Title: At1g70820 phosphoglucomutase (alpha-D-glucose-1,6-bisphosphate-dependent) in Arabidopsis thaliana

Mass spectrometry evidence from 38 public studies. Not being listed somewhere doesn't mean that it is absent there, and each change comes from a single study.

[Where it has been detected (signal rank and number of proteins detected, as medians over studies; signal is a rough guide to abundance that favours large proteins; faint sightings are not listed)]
  rosette: #860 of 3800 (3 studies, 720 to 1000)
  shoot: #1200 of 4800 (4 studies, 740 to 1700)
  leaf: #940 of 2600 (12 studies, middle half 760 to 1200)
  leaf epidermis: #1200 of 3700 (1 study)
  seedling: #1300 of 4300 (15 studies, middle half 770 to 1500)
  leaf epidermis (Arabidopsis thaliana with Fusarium graminearum): #1400 of 3600 (1 study)
  seedling (Arabidopsis thaliana with Actinacidiphila cocklensis): #1400 of 2400 (1 study)
  seedling (Arabidopsis thaliana with Actinacidiphila bryophytorum): #1500 of 2400 (1 study)
  whole plant: #2400 of 4800 (4 studies, 1100 to 2800)

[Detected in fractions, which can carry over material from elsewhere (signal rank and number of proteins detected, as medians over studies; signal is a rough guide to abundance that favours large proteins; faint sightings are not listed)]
  leaf, ammonium sulfate fraction: #330 of 1300 (1 study)

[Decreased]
  pNHP2 line vs wild type, in leaves of 28-day-old Arabidopsis thaliana plants: 1.8× (n=3)
  gun1-101 clpc1 double mutant (20 days) vs wild type (11 days), in seedlings of Arabidopsis thaliana Col-0: 4.3× (n=3)
  24 h white light vs 0 h (etiolated), in whole seedlings of Arabidopsis thaliana Col-0 grown 3 days in the dark: 6.2× (n=3)
  48 h white light vs 0 h (etiolated), in whole seedlings of Arabidopsis thaliana Col-0 grown 3 days in the dark: 15× (n=3)
  72 h white light vs 0 h (etiolated), in whole seedlings of Arabidopsis thaliana Col-0 grown 3 days in the dark: 13× (n=3)
  96 h white light vs 0 h (etiolated), in whole seedlings of Arabidopsis thaliana Col-0 grown 3 days in the dark: 11× (n=3)
  bpg2-2 mutant vs wild type, in 3-day-old Arabidopsis thaliana seedlings: 3.8× (n=3)
  heterozygous uS10c deletion vs wild type, in 3-day-old Arabidopsis thaliana seedlings: 6.1× (n=3)
  150 mM NaCl for 2 days vs untreated, in Col-0, in seedlings of Arabidopsis thaliana Col-0: 2.4× (n=3)
  150 mM NaCl for 2 days vs untreated, in bes1-D, in seedlings of Arabidopsis thaliana bes1-D mutant: 2.5× (n=3)
  lincomycin vs untreated, in Col-0, in 6-day-old Arabidopsis thaliana Col-0 seedlings: quantified only in Col-0 control (n=3)
  var1-1 mutant vs wild type, under cold stress at 12 °C, in whole Arabidopsis thaliana plants: quantified only in WT cold (n=3)
  proUBQ10::sfGFP-MfnG (OMY-producing) vs wild type, in shoots of 14-day-old Arabidopsis thaliana seedlings grown on MS Gelzan plates: 1.7× (n=3)
  carbon starvation vs control with carbon, in Arabidopsis thaliana Col-0 plants: 1.6× (n=4)
  nitrogen starvation vs control with nitrogen, in Arabidopsis thaliana Col-0 plants: 2.8× (n=4)
  nitrogen starvation vs control with nitrogen, in atg5 knockout, in Arabidopsis thaliana plants: 3.1× (n=4)
  carbon starvation vs control with carbon, in atg7 knockout, in Arabidopsis thaliana plants: 2.2× (n=4); this study has 2 more such comparisons